Homo sapiens ISCA1 – Iron-sulfur cluster assembly 1 homolog, mitochondrial

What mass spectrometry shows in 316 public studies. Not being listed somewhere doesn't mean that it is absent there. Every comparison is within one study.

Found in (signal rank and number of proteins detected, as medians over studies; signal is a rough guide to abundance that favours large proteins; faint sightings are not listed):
- Flp-In T-REx 293 cells — #1900 of 8300 (1 study)
- Huh7 cells (Homo sapiens with Severe acute respiratory syndrome coronavirus 2) — #1900 of 7600 (1 study)
- motor cortex — #1400 of 3000 (1 study)
- occipital artery — #1600 of 4200 (1 study)
- telencephalic organoids — #2000 of 5900 (1 study)
- KM12L4a cells — #2000 of 5600 (1 study)
- frontal cortex — #2100 of 5100 (2 studies, 1800 to 2300)
- PEO1 cells — #2300 of 6300 (1 study)
- NCI-H660 cells — #2900 of 9500 (1 study)
- right atrial appendage — #1900 of 3900 (1 study)
- heart left ventricle — #2500 of 6800 (2 studies, 2400 to 2500)
- OV231 cells — #2600 of 7200 (1 study)
- skeletal muscle — #2200 of 4900 (2 studies, 1100 to 3200)
- hepatic progenitor cells — #1900 of 3400 (1 study)
- temporal cortex — #2300 of 4800 (2 studies, 2000 to 2500)
- RPMI 8226 cells — #2300 of 4900 (1 study)
- cerebellum — #2000 of 3800 (1 study)
- NCI-H929 cells — #3100 of 8500 (1 study)
- SK-N-BE(2) cells — #2700 of 6600 (2 studies, 2300 to 3200)
- prefrontal cortex — #3200 of 8500 (1 study)
- Huh7 cells (Homo sapiens with MERS coronavirus) — #2900 of 6900 (1 study)
- neurons — #2700 of 5800 (1 study)
- BE(2)-C cells — #3100 of 7400 (1 study)
- embryonic stem cells — #3200 of 8100 (4 studies, 2600 to 5100)
- KMS-34 cells — #2500 of 4700 (1 study)
- Huh7 cells — #3200 of 7600 (7 studies, 1800 to 4700)
- left ventricle — #2900 of 6200 (3 studies, 2900 to 4200)
- KURAMOCHI cells — #2600 of 5100 (1 study)
- temporal artery — #2400 of 4200 (1 study)
- myocardium — #2900 of 6000 (1 study)
- LS174T cells — #2900 of 6000 (1 study)
- low-grade serous ovarian carcinoma cell lines — #2800 of 5500 (1 study)
- induced hepatocytes — #2900 of 5900 (1 study)
- sensorimotor cortex — #2200 of 3200 (1 study)
- SK-OV-3 cells — #2700 of 4800 (3 studies, 2500 to 3300)
- 293T cells — #3400 of 7600 (1 study)
- liver spheroids — #3000 of 5900 (1 study)
- KM12SM cells — #3200 of 6700 (1 study)
- T-REx-293 cells — #3300 of 7100 (2 studies, 3100 to 3400)
- iPSC-derived cardiomyocytes — #3600 of 8500 (2 studies, 2700 to 4500)
- 293T cells (Homo sapiens with Severe acute respiratory syndrome coronavirus 2) — #3400 of 7600 (1 study)
- proximal tubular epithelial cells — #3100 of 6400 (1 study)
- pancreatic islets — #3300 of 6900 (1 study)
- OVSAHO cells — #2800 of 5000 (1 study)
- iPSC-derived neurons — #3600 of 8100 (3 studies, 3200 to 4300)
- hippocampus — #2600 of 4100 (2 studies, 2500 to 2700)
- Kasumi-1 cells — #2700 of 4300 (2 studies, 2500 to 2800)
- MIA PaCa-2 cells — #3300 of 6800 (3 studies, 3300 to 3600)
- double-positive cells — #3100 of 5800 (1 study)
- Flp-In 293 cells — #3600 of 7700 (1 study)
- SK-N-BE(2)-C cells — #2800 of 4700 (1 study)
- embryoid bodies — #4000 of 9500 (1 study)
- imBMEP-A cells — #2400 of 3500 (1 study)
- SNU-423 cells — #3400 of 6600 (1 study)
- right atrium — #3000 of 5200 (2 studies, 2800 to 3200)
- LNCaP cells — #3400 of 6600 (3 studies, 2700 to 4300)
- GP2d cells — #3300 of 6200 (1 study)
- VCaP cells — #3300 of 6300 (2 studies)
- fibroblasts (Homo sapiens with Murine respirovirus) — #3600 of 7300 (1 study)
- bone marrow plasma cells — #2900 of 4900 (2 studies, 2400 to 3500)
- interventricular septum — #3100 of 5400 (1 study)
- neural progenitor cells — #3600 of 7300 (3 studies, 3200 to 4800)
- kidney tubulointerstitium — #3500 of 6800 (1 study)
- fibroblasts — #3600 of 7300 (1 study)
- KM12C cells — #3500 of 6800 (1 study)
- heart — #2800 of 4200 (1 study)
- synovial membrane — #3600 of 7000 (1 study)
- mammary epithelial and breast cancer cell lines — #2800 of 4300 (1 study)
- jejunal enterocytes — #3400 of 6200 (1 study)
- NBL-S cells — #2700 of 3900 (1 study)
- induced neurons — #3900 of 8000 (2 studies, 3700 to 4100)
- substantia nigra — #3200 of 5200 (1 study)
- RKO cells — #3700 of 7100 (4 studies, 3100 to 4400)
- hepatocytes — #3100 of 4800 (2 studies, 3000 to 3100)
- MCF-7 cells — #3800 of 7200 (13 studies, middle half 3000 to 4000)
- brainstem — #2800 of 4000 (1 study)
- white matter — #3700 of 6900 (1 study)
- CD4+ T cells — #3900 of 7700 (2 studies)
- glioblastoma cells — #4100 of 8700 (2 studies, 3700 to 4600)
- Huh7 cells (Homo sapiens with SARS coronavirus) — #3600 of 6500 (1 study)
- OVCAR-3 cells — #4200 of 8700 (2 studies, 3500 to 4800)
- HEL cells — #3300 of 5500 (1 study)
- left atrium — #3300 of 5300 (1 study)
- BLM cells — #4000 of 7700 (1 study)
- cerebral organoids — #4000 of 7700 (2 studies, 3900 to 4000)
- primary hepatocytes — #3300 of 5400 (2 studies, 3100 to 3600)
- A-498 cells — #3900 of 7400 (1 study)
- cerebral cortex — #3400 of 5600 (3 studies, 2100 to 3500)
- kidney cortex — #3600 of 6200 (1 study)
- differentiated neural progenitor cells — #3500 of 5900 (1 study)
- SK-N-BE(2) cells (Homo sapiens with Human alphaherpesvirus 3) — #3500 of 5600 (1 study)
- A549 cells — #4000 of 7300 (9 studies, middle half 3600 to 4900)
- JJN-3 cells — #4300 of 8400 (1 study)
- OV81.2 cells — #3900 of 7200 (1 study)
- HEK293 Flp-In cells — #4300 of 8400 (1 study)
- MEL202 R625G-DEG cells — #4200 of 7900 (1 study)
- astrocytes (Homo sapiens with Human immunodeficiency virus 1 with Severe acute respiratory syndrome coronavirus 2) — #3500 of 5600 (1 study)
- MM.1S cells — #3900 of 6900 (4 studies, 2500 to 4900)
- hippocampal graft (Homo sapiens with Mus musculus) — #4100 of 7600 (1 study)
- germinal vesicle oocytes — #3600 of 6000 (1 study)
- LX-2 cells — #4000 of 7300 (2 studies, 3900 to 4200)
- astrocytes (Homo sapiens with Severe acute respiratory syndrome coronavirus 2) — #3500 of 5600 (1 study)
- LGG275 astrocytoma cells — #3400 of 5300 (1 study)
- peripheral blood mononuclear cells — #3900 of 6600 (1 study)
- HT-1080 cells — #4300 of 8200 (3 studies, 2800 to 5500)
- SH-SY5Y cells — #4500 of 8900 (6 studies, 2400 to 5700)
- retinal pigment epithelium — #4000 of 7100 (1 study)
- NCI-H1975 cells — #4300 of 7900 (1 study)
- MFM223 and MDA-MB-231 cells — #4000 of 6900 (1 study)
- kidney — #3900 of 6400 (1 study)
- NCI-H1568 cells — #4100 of 7200 (1 study)
- Jurkat cells — #4200 of 7500 (7 studies, 1300 to 5800)
- HEK293T cells — #4200 of 7600 (10 studies, middle half 3700 to 5000)
- prostate cancer cells — #4800 of 9600 (1 study)
- Hep3B2.1-7 cells — #4000 of 6600 (1 study)
- induced pluripotent stem cells — #4400 of 7900 (7 studies, 2200 to 4800)
- VL-17A cells — #3900 of 6100 (1 study)
- dermal microvascular endothelial cells — #4100 of 6700 (2 studies, 3700 to 4400)
- renal proximal tubular epithelial cells — #4300 of 7500 (1 study)
- renal proximal tubular epithelial cells (Homo sapiens with BK polyomavirus) — #4300 of 7500 (1 study)
- HepG2 cells — #4400 of 7800 (11 studies, middle half 3600 to 4800)
- SKOV3-IP1 cells — #3900 of 6300 (1 study)
- valve interstitial cells — #4300 of 7600 (1 study)
- Hs 578T cells — #3800 of 5800 (1 study)
- IGROV1 cells — #3600 of 5200 (1 study)
- 22Rv1 cells — #4100 of 6700 (3 studies, 3100 to 5000)
- N/TERT-1 keratinocytes — #4200 of 6900 (1 study)
- A549 cells (Homo sapiens with Simian adenovirus Y25 with Severe acute respiratory syndrome coronavirus 2) — #4000 of 6400 (1 study)
- SaOS-2 cells — #4200 of 7000 (1 study)
- medulloblastoma — #4600 of 8200 (1 study)
- astrocytes — #3800 of 5600 (1 study)
- mammary xenograft tumor (Homo sapiens with Mus musculus) — #4600 of 8100 (1 study)
- MEG-01 cells — #4300 of 7300 (2 studies, 4200 to 4500)
- MCF7 and T47D cells — #4400 of 7400 (1 study)
- K029A cells — #4000 of 6300 (1 study)
- HT-29 cells — #4900 of 9100 (3 studies, 3700 to 5800)
- medulloblastoma tumor — #4700 of 8300 (1 study)
- LS180 cells — #5300 of 11000 (1 study)
- HEK293 cells — #4400 of 7400 (18 studies, middle half 3800 to 5300)
- iPSC-derived neuronal cells — #4500 of 7600 (1 study)
- T cells — #3800 of 5400 (1 study)
- Ishikawa cells — #4200 of 6800 (1 study)
- SNU-C5 cells (Homo sapiens with Escherichia coli) — #4900 of 9100 (1 study)
- PC-3 cells — #4500 of 7500 (5 studies, 3900 to 5200)
- liver — #4000 of 6100 (3 studies, 3700 to 5400)
- SNU-C5 cells — #4600 of 8000 (1 study)
- DLD-1 cells — #4900 of 8900 (3 studies, 1700 to 5800)
- BT-549 cells — #4400 of 7200 (2 studies, 3700 to 5200)
- MDA-MB-231 cells — #5000 of 9300 (5 studies, 3600 to 5700)
- OVCAR-8 cells — #4300 of 6600 (1 study)
- skin tumor — #4200 of 6500 (1 study)
- SEM cells — #4700 of 8100 (1 study)
- HAP1 cells — #4500 of 7200 (8 studies, middle half 4300 to 5000)
- 1321N1 cells — #5500 of 11000 (1 study)
- cortical organoids — #4100 of 6100 (1 study)
- lymphoma cell lines — #5000 of 9100 (1 study)
- iPSC-derived dopaminergic neurons — #4900 of 8800 (1 study)
- jejunal enteroids — #4300 of 6700 (1 study)
- WM239A cells — #4500 of 7200 (1 study)
- A375 cells — #4600 of 7400 (4 studies, 3100 to 6100)
- NCI-H2030 cells — #4800 of 7900 (1 study)
- MCF10A cells — #4600 of 7300 (4 studies, 3200 to 5100)
- 1BR3-hTERT cells — #4600 of 7400 (1 study)
- hTERT RPE-1 cells — #4600 of 7100 (1 study)
- colon cancer cells — #4200 of 6100 (1 study)
- SW480 cells — #4700 of 7400 (4 studies, 3500 to 5800)
- ovarian tumor — #4900 of 8100 (2 studies, 4800 to 5100)
- OCI-Ly1 cells — #4900 of 7900 (1 study)
- Calu-3 cells — #4700 of 7400 (1 study)
- osteosarcoma cells — #4600 of 7100 (1 study)
- AML cells — #4500 of 6600 (1 study)
- HaCaT cells — #5000 of 8400 (3 studies, 4500 to 5300)
- endothelial colony forming cells — #5000 of 8300 (1 study)
- jejunal mucosa — #4400 of 6400 (1 study)
- SW1463 cells — #5100 of 8600 (1 study)
- AsPC-1 cells — #4500 of 6700 (1 study)
- OECM-1 cells — #4600 of 6700 (1 study)
- U-87 MG cells — #5000 of 7900 (2 studies, 4200 to 5800)
- U2OS cells — #5000 of 8000 (3 studies, 4900 to 5000)
- HFFF-TERT fibroblasts (Homo sapiens with Human betaherpesvirus 5) — #5000 of 7800 (1 study)
- SK-MEL-28 cells — #5900 of 11000 (1 study)
- TT cells — #5100 of 8100 (1 study)
- SK-MEL-2 cells — #5100 of 8000 (1 study)
- Merkel cell carcinoma xenograft tumor (Homo sapiens with Mus musculus) — #5800 of 11000 (1 study)
- thoracic aorta — #4700 of 6800 (1 study)
- cardiac organoids — #4600 of 6600 (1 study)
- HCT116 cells — #5300 of 8700 (5 studies, 3600 to 6200)
- SW620 cells — #4900 of 7300 (2 studies, 4500 to 5200)
- T-ALL cells — #4900 of 7500 (1 study)
- A2780 cells — #4900 of 7300 (1 study)
- K562 cells — #5100 of 7600 (4 studies, 3900 to 5500)
- H441 cells — #5100 of 7600 (1 study)
- MDA-MB-468 cells — #6100 of 11000 (1 study)
- trophectoderm-like cells — #5400 of 8600 (1 study)
- NALM-6 cells — #5300 of 8100 (1 study)
- KCNR cells — #5500 of 8700 (1 study)
- microglia — #5000 of 7200 (1 study)
- cancer cell lines — #5100 of 7300 (1 study)
- foreskin fibroblasts — #5600 of 9000 (1 study)
- PANC-1 cells — #5400 of 8200 (2 studies, 5400 to 5500)
- leukemic stem/progenitor cells — #5300 of 7800 (1 study)
- LM2 cells — #5100 of 7400 (1 study)
- mobilized peripheral blood CD34+ cells — #5500 of 8300 (1 study)
- SK-MEL-147 cells — #5400 of 8000 (1 study)
- lung — #6000 of 9800 (2 studies, 5800 to 6200)
- MAST109 cells — #5800 of 8700 (1 study)
- colorectal tumor — #6400 of 10000 (1 study)
- Mast97 cells — #6100 of 8700 (1 study)

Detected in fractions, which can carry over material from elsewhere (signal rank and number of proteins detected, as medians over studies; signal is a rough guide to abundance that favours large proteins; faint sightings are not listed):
- HEK293 cells, mitochondria — #1200 of 4900 (2 studies, 820 to 1600)

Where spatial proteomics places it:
- mitochondrion — Flp-In 293 cells, HEK293 cells, iNeurons, A549 cells

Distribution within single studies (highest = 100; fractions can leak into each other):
- autonomic ganglia cancer cell lines 100, prostate cancer cell lines 97, bone cancer cell lines 82, endometrium cancer cell lines 69, down to pleura cancer cell lines 28
- HCC2157 cells 100, HCC1599 cells 64, HCC1937 cells 64, BT-549 cells 59, down to MDA-MB-453 cells 34
- CAL-33 cells 100, SK-N-AS cells 95, HEK293T cells 69, Jurkat cells 40
- Huh7 cells 100, HuH-1 cells 80, PLC/PRF/5 cells 66, HuH-6 cells 57, down to SNU-182 cells 29
- BLM cells 100, NCI-H1975 cells 88, NCI-H2030 cells 65, SK-MEL-2 cells 59, down to A431 cells 29
- Huh7 cells 100, HuH-1 cells 79, PLC/PRF/5 cells 66, Huh-6 cells 56, down to SNU-182 cells 29
- fractions of neural stem cells: cytosol 100, whole 89, nucleus 41
- fractions of MDA-MB-231 cells: motile vesicles 100, blebbisomes 42, large extracellular vesicles 29

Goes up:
- riboflavin-deficient vs 1 µM riboflavin medium, 144 h — human A375 melanoma cells — 1.9x (n=5)
- cortical organoids (IDMA medium) vs undifferentiated iPSCs — 10-week cortical organoids differentiated from human induced pluripotent stem cells vs human induced pluripotent stem cells (UCLiOO017-A-1 line) — 1.7x (n=3)
- cortical organoids (BrainPhys medium) vs undifferentiated iPSCs — 10-week cortical organoids differentiated from human induced pluripotent stem cells vs human induced pluripotent stem cells (UCLiOO017-A-1 line) — 2.1x (n=3)
- 14 days of differentiation (PBS) vs undifferentiated — human neural stem cells differentiated in culture for 14 days vs human neural stem cells in culture — 1.9x (n=3)
- orthochromatic stage vs polychromatophilic stage — FACS-sorted erythroid cells from in vitro differentiation of human CD34+ hematopoietic stem and progenitor cells — 1.9x (n=4)
- 5 µM FRB56 vs untreated — patient-derived GNS166 glioma stem cells cultured as adherent neural stem cell cultures — 1.8x (n=4)
- gefitinib-resistant HCC827/GR vs parental HCC827 — human HCC827 lung adenocarcinoma cells — 1.6x (n=3)
- CB039 (24 h) vs DMSO — human HCT-116 colon cancer cells — 1.5x (n=4)
- ATP5MG-tFT expression vs no fusion protein — human HEK293 Flp-In T-REx cells — quantified only in ATP5MG-tFT (n=4)
- chronic heat stress 39 °C for 4 days vs 37 °C, wild type — human HEK293T cells — 1.7x (n=3)
- 14 days on 2D polystyrene vs day 0 — CD34-positive hematopoietic stem cells from mobilized peripheral blood of healthy donors, expanded in vitro — 1.8x (n=4)
- 14 days on 3D PDMS scaffolds vs day 0 — CD34-positive hematopoietic stem cells from mobilized peripheral blood of healthy donors, expanded in vitro — 1.5x (n=4)
- Torin2 (24 h) vs DMSO — human HMC3 microglial cells — 1.6x (n=3)
- DMAG-17 (3 days) vs untreated — proliferative early-passage human IMR90 lung fibroblasts — 1.6x (n=3)
- day 14 of neuronal induction vs undifferentiated iPSCs — human iPSC-derived cells carrying doxycycline-inducible NGN2, cultured feeder-free — 1.6x (n=3)
- day 7 of neuronal differentiation vs undifferentiated iPSCs — human KOLF2.1J iPSCs differentiated into neurons in culture — 1.6x (n=5)
- day 10 of neuronal differentiation vs undifferentiated iPSCs — human KOLF2.1J iPSCs differentiated into neurons in culture — 1.5x (n=5)
- day 14 of neuronal differentiation vs undifferentiated iPSCs — human KOLF2.1J iPSCs differentiated into neurons in culture — 1.7x (n=5)
- day 21 of neuronal differentiation vs undifferentiated iPSCs — human KOLF2.1J iPSCs differentiated into neurons in culture — 1.5x (n=5)
- day 5 vs day 0 of doxycycline-induced NGN3 differentiation — human NGN3-inducible iPSC-derived neurons (NGN3m line) differentiated in culture — 2x (n=3)
- day 5 vs day 3 of doxycycline-induced NGN3 differentiation — human NGN3-inducible iPSC-derived neurons (NGN3m line) differentiated in culture — 2.2x (n=3)
- day 11 of differentiation vs day 0 iPSCs — human Ff-I01 iPSCs differentiated into hepatocyte-like cells in 2D culture — 1.6x (n=3)
- day 13 of differentiation vs day 0 iPSCs — human Ff-I01 iPSCs differentiated into hepatocyte-like cells in 2D culture — 2.3x (n=3)
- day 17 of differentiation vs day 0 iPSCs — human Ff-I01 iPSCs differentiated into hepatocyte-like cells in 2D culture — 2x (n=2)
- imatinib-resistant ImR vs parental K562, both drug-free — human K562 chronic myeloid leukemia cells and their imatinib-resistant derivative ImR — 1.5x (n=4)
- day 15 of differentiation vs day 0, wild type — human LUHMES cells differentiated towards neurons in culture — 1.9x (n=3)
- FGF2 (24 h) vs control — human MCF-7 breast cancer cells — quantified only in FGF2 24 h (n=3)
- tamoxifen-resistant (TAMR) cells with 4-hydroxytamoxifen vs parental cells in normal medium — human MCF7 breast cancer cells — 1.7x (n=3)
- sotorasib (5 days) vs DMSO — human pancreatic ductal adenocarcinoma cells — 1.9x (n=3)
- JNJ-64619178 plus indisulam (96 h) vs DMSO — human PSN1 pancreatic cancer cells — 1.7x (n=8)
- rosiglitazone vs DMSO (4 days) — in vitro differentiated human SGBS adipocytes — 1.6x (n=4)
- rosiglitazone vs DMSO (8 days) — in vitro differentiated human SGBS adipocytes — 1.6x (n=3)
- retinoic acid in 10% FBS for 6 days vs undifferentiated — human SH-SY5Y neuroblastoma cells — 2.4x (n=3)
- differentiation for 10 days vs undifferentiated, wild type — human SH-SY5Y neuroblastoma cells — 1.7x (n=3)

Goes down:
- PR8 wild-type influenza A virus infection vs mock — human A549 cells — quantified only in mock (n=6)
- SARS-CoV-2 infection (24 h) vs uninfected — human A549-ACE2 cells — 1.4x (n=2)
- c9+FTLD-TDP vs healthy control — brain tissue from human donors — 2.2x (n=10)
- SARS-CoV-2 infection (24 h) vs mock — human Calu-3 cells — 1.8x (n=3)
- Torin vs DMSO — cultured human cells (FamC set) — 1.4x (n=4)
- GC7 vs untreated — human DU145 prostate cancer cells — 2.1x (n=3)
- doxycycline-induced EWSR1-ERG knockdown vs untreated — human EW-3 Ewing sarcoma cells with doxycycline-inducible EWSR1-ERG shRNA — 2.2x (n=3)
- HA-tagged Orf9b expression vs mock, in TOM70 knockdown cells — human HEK293 cells grown on galactose medium — quantified only in KD mock (n=4)
- BI03058451 (1 µM, 24 h) vs DMSO — human HEK293 cells — 1.7x (n=3)
- cycloheximide (100 µg/ml, 24 h) vs DMSO — human HEK293 cells — 1.8x (n=3)
- CC-885 (1 µM, 24 h) vs DMSO — human HEK293 cells — 1.7x (n=3)
- doxycycline-induced SPG7 E409Q vs uninduced (DMSO) — human HEK cells with inducible His-tagged SPG7 — 1.9x (n=5)
- MG132 vs DMSO in complete medium — human HEK293T cells — 2.8x (n=4)
- MG132 vs DMSO in cysteine-free medium — human HEK293T cells — 2x (n=4)
- HNF4A DNA-binding domain deletion vs wild type, at day 9 — hepatic progenitor cells (day 9 of differentiation) derived from human embryonic stem cells — 5.1x (n=4)
- HNF4A DNA-binding domain deletion vs wild type, at day 16 — immature hepatocytes (day 16 of differentiation) derived from human embryonic stem cells — 2.3x (n=4)
- vaccinia virus 12 h vs 18 h mock — human HFFF-TERT fibroblasts — 1.4x (n=3)
- vaccinia virus 18 h vs 18 h mock — human HFFF-TERT fibroblasts — 1.6x (n=3)
- PHD2 and GSTP1 double knockout vs control — human HT29 colorectal cancer cells — 1.5x (n=3)
- serum starvation (0.01% FBS, 1 day) vs complete medium — proliferative early-passage human IMR90 lung fibroblasts — 1.6x (n=3)
- iPSC-derived endothelial cells (day 21) vs undifferentiated iPSCs — human iPSC-derived endothelial cells vs human induced pluripotent stem cells — 3.7x (n=3)
- chronic BRAF-inhibitor resistant vs parental, both DMSO-treated — human K029A melanoma cells — 1.8x (n=3)
- compound T (48 h) vs DMSO — human LNCaP cells — 1.6x (n=3)
- TR-57 (150 nM, 48 h) vs DMSO vehicle — human MDA-MB-231 triple-negative breast cancer cells — quantified only in DMSO control (n=11)
- PC3 prostate cancer cells vs benign RWPE-1 cells, both in MEM — human PC3 prostate cancer cells vs human RWPE-1 benign prostate epithelial cells — 1.8x (n=3)
- compound T (48 h) vs DMSO — human PC3 cells — 1.7x (n=3)
- doxycycline-induced EWSR1-FLI1 knockdown vs untreated — human RD-ES Ewing sarcoma cells with doxycycline-inducible EWSR1-FLI1 shRNA — 2x (n=3)
- day 3 vs day 0 of neuronal induction, 2D culture — human ReNcell neural stem cells differentiated into neurons — 1.6x (n=2)
- day 8 vs day 0 of neuronal induction, 2D culture — human ReNcell neural stem cells differentiated into neurons — 1.6x (n=2)
- day 18 vs day 0 of neuronal induction, 2D culture — human ReNcell neural stem cells differentiated into neurons — 1.5x (n=2)
- day 18 vs day 0 of neuronal induction, 3D culture — human ReNcell neural stem cells differentiated into neurons — 1.3x (n=2)
- 10 µM TBBPA vs DMSO (8 days) — in vitro differentiated human SGBS adipocytes — 1.7x (n=4)
- hypoxia vs normoxia, both at pH 6.4 — human SW1222 colorectal cancer cells — 2x (n=3)
- acidic pH 6.4 vs pH 7.4, both in hypoxia — human SW1222 colorectal cancer cells — 1.5x (n=3)

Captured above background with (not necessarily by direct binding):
- GFP-TRIB2 pull-down vs GFP alone — anti-GFP pull-downs from human HEK293T cells transiently expressing GFP-fusion proteins — quantified only in TRIB2 (n=3)

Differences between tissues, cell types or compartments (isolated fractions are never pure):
- membrane/organelle fraction vs cytosol, resting cells — Homo sapiens CD4+ T cells — 5.1x higher (n=3)
- FOXJ1-positive vs FOXJ1-negative epithelium — laser-microdissected epithelial cells from human fallopian tube lesions and high-grade serous carcinoma — 1.8x higher (n=25)
- HT-29 cells vs iPSCs — Homo sapiens — 2.2x higher (n=3)
- KURAMOCHI vs NIHOVCAR3 cells — Homo sapiens — 2.7x higher (n=6)
- KURAMOCHI vs CAOV3 cells — Homo sapiens — 4.3x higher (n=6)
- nucleus vs whole cell input — human neural stem cells — 2.2x lower (n=4)
- nucleus vs cytosol — human neural stem cells — 2.5x lower (n=4)
- hSYN1::dTomato+ neurons vs SOX2::EGFP+ progenitors at day 60 — Homo sapiens — 1.7x higher (n=3)
- hSYN1::dTomato+ neurons vs SOX2::EGFP+ progenitors at day 90 — Homo sapiens — 1.5x higher (n=3)
- hSYN1::dTomato+ neurons vs SOX2::EGFP+ progenitors at day 120 — Homo sapiens — 1.3x higher (n=3)
- islets vs exocrine tissue, non-pregnant — Homo sapiens — 2.4x higher (n=6)

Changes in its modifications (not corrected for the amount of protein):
- S73 phosphorylation (Q9BUE6): CRP-XL (10 µg/ml, 5 min) vs resting — washed blood platelets from healthy adult volunteers — 1.4x lower (n=5)